## F27D4.4 Zinc finger CCCH domain-containing protein 15 homolog in Caenorhabditis elegans

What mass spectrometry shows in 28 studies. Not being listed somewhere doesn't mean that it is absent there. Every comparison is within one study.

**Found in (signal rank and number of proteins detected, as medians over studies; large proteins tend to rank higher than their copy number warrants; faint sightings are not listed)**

• adult worm: rank 610 of 2100 (1 study)
• L4 larva: rank 930 of 3800 (2 studies, 760 to 1100)
• gonad: rank 750 of 2500 (1 study)
• whole organism: rank 970 of 3800 (7 studies, 490 to 1900)
• whole animal: rank 1200 of 4700 (4 studies, 870 to 1400)
• whole body: rank 1200 of 5100 (7 studies, 330 to 4300)
• embryo: rank 760 of 1900 (1 study)
• intestine: rank 1000 of 2100 (1 study)
• young adult: rank 1700 of 4900 (3 studies, 760 to 2100)
• gravid adult: rank 2000 of 3400 (1 study)
• larva: rank 2100 of 3300 (1 study)

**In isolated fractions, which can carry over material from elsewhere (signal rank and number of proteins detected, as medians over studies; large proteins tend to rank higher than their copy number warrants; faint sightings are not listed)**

• L4 larva, mitochondria: rank 780 of 5900 (1 study)
• whole animal, polysomes: rank 730 of 2900 (1 study)

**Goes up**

• L3 larvae (exiting dauer) vs dauer larvae — whole daf-2(e1370) mutant Caenorhabditis elegans larvae — 9.7-fold (n=3)

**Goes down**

• adult day 10 vs adult day 1 — single whole adult Caenorhabditis elegans worms — 2.3-fold (n=10)
• adult day 5 vs adult day 1 — single whole adult Caenorhabditis elegans worms — 2.6-fold (n=11)
• day 6 vs day 0, wild type — insoluble protein aggregates from Caenorhabditis elegans — 2-fold (n=3)
• added Sip1 vs no added chaperone — insoluble fraction of lysate from non-synchronized hsp-17 deletion Caenorhabditis elegans heated at 37 °C — 4-fold (n=4)
• day 15 vs day 1 of adulthood, wild type — whole adult C. elegans worms — 1.8-fold (n=4)

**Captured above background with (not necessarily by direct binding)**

• GCN-1 pull-down vs N2 control — GFP-Trap pull-downs from Caenorhabditis elegans — 2.8-fold (n=3)
• UV-crosslinked vs non-crosslinked oligo(dT) capture, wild type — oligo(dT) pull-downs from young adult wild-type Caenorhabditis elegans worms — 16-fold (n=2)
• UV-crosslinked vs non-crosslinked oligo(dT) capture, vhl-1(ok161) mutant — oligo(dT) pull-downs from young adult vhl-1(ok161) mutant Caenorhabditis elegans worms — 7.5-fold (n=2)

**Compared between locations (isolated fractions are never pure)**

• gonad vs intestine, single-worm tissue — Caenorhabditis elegans — 1.8-fold higher (n=6)
• gonad vs intestine — Caenorhabditis elegans — 2.3-fold higher (n=3)